LOC547931 Beta-amylase, Glycine max [Q42795]

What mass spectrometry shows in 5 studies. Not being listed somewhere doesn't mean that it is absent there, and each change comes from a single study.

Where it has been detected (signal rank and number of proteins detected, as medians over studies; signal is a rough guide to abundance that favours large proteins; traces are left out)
- root	rank 20 of 5500 (1 study)
- seed	rank 35 of 3500 (1 study)
- miso (microbial community with Glycine max)	rank 33 of 1200 (1 study)
- tempeh (microbial community with Glycine max)	rank 69 of 1100 (1 study)
- tofu	rank 97 of 1300 (1 study)
- radicle	rank 180 of 3100 (1 study)

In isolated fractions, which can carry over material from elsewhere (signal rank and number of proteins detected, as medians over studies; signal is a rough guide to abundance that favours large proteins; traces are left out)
- seed, protein isolate	rank 37 of 220 (1 study)